## PC P-38:4

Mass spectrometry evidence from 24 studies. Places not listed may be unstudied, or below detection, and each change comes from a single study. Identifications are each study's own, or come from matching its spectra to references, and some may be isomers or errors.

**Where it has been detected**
- blood plasma (Homo sapiens): 6 studies
- blood plasma (Canis lupus familiaris): 1 study
- MDA-MB-468 cells (Homo sapiens): 1 study
- blood serum (Homo sapiens): 1 study
- SKOV3IP1 cells (Homo sapiens): 1 study
- subcutaneous adipose tissue (Homo sapiens): 1 study
- GSC 8-11 cells (Homo sapiens): 1 study
- pancreatic cyst fluid (Homo sapiens): 1 study
- umbilical cord blood plasma (Homo sapiens): 1 study
- cord blood plasma (Homo sapiens): 1 study
- feces (Homo sapiens): 1 study
- thyroid (Homo sapiens): 1 study
- blood plasma (Mus musculus): 1 study
- kidney (Mus musculus): 1 study
- ear skin (Mus musculus): 1 study
- blood serum (Mus musculus): 1 study
- feces (Mus musculus): 1 study
- CD8+ T cells (Mus musculus): 1 study
- cultured cells (Trypanosoma brucei brucei): 1 study

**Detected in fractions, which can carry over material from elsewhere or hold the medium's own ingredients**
- blood plasma, HDL (Homo sapiens): 1 study
- frontal cortex, extracellular vesicles (Homo sapiens): 1 study

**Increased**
- serum of female C57BL/6J mice bearing subcutaneous tumors; low-fiber purified diet vs chow, both with anti-PD-1: 1.7× (n=8)
- ear skin of mice at 10 weeks of age; Spade vs wild type at 10 weeks: 3.7× (n=3)
- feces of adult C57BL/6 mice; specific-pathogen-free microbiota vs germ-free: 3.1× (n=6)

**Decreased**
- blood plasma of fasted adult Beagle dogs in the tetracosactide study; tetracosactide (25 weeks) vs before treatment: 1.5× (n=6)
- human blood plasma; pancreatic cancer vs healthy: 2× (n=104)